# SPARCL1 (SPARC-like protein 1) in Macaca mulatta

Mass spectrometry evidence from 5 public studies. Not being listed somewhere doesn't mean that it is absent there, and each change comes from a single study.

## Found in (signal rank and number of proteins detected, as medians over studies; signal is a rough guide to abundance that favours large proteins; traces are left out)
cerebrospinal fluid; #25 of 750 (1 study)
aqueous humor; #64 of 170 (1 study)
fallopian tube; #910 of 6400 (1 study)
femoral artery; #820 of 3500 (1 study)
aortic arch; #980 of 4800 (1 study)
uterus; #1200 of 4800 (1 study)
lung; #1800 of 6200 (1 study)
carotid artery; #1700 of 4500 (1 study)
supramarginal gyrus; #2100 of 6200 (1 study)
frontal pole; #2100 of 6000 (1 study)
femoral vein; #1900 of 3300 (1 study)
superior temporal gyrus; #2600 of 6000 (1 study)
hippocampus; #2500 of 5800 (1 study)
duodenum; #2900 of 5900 (1 study)
pituitary gland; #3200 of 7200 (1 study)
cecum; #3800 of 6500 (1 study)
hypothalamus; #4100 of 6100 (1 study)
stomach; #4300 of 6600 (1 study)

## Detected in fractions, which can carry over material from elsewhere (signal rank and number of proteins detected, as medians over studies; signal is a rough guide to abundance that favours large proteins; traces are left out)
prefrontal cortex, heat-stable fraction; #220 of 1200 (1 study)
amniotic fluid, depleted of abundant proteins; #340 of 1300 (1 study)

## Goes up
albumin-depleted amniotic fluid from pregnant rhesus macaques; gestation day 110 vs day 85: 2x (n=7)
albumin-depleted amniotic fluid from pregnant rhesus macaques; gestation day 135 vs day 85: 1.9x (n=7)